## N-Carbamoylglutamic acid

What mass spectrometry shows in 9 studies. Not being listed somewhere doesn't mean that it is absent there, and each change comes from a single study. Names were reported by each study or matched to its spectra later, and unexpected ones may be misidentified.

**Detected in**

urine (Homo sapiens); 1 study
feces (Homo sapiens); 1 study
U2OS cells (Homo sapiens); 1 study
cerebellum (Homo sapiens); 1 study
inferior temporal gyrus (Homo sapiens); 1 study
skin-derived cells (Homo sapiens); 1 study
lymphoblastoid cells (Homo sapiens); 1 study
bone marrow-derived macrophages (Mus musculus); 1 study
cultured cells (Saccharomyces cerevisiae); 1 study
small intestine contents (microbial community with Mus musculus); 1 study
cecal contents (microbial community with Mus musculus); 1 study

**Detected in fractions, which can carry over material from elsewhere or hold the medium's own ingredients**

cultured cells, culture medium (Escherichia coli); 1 study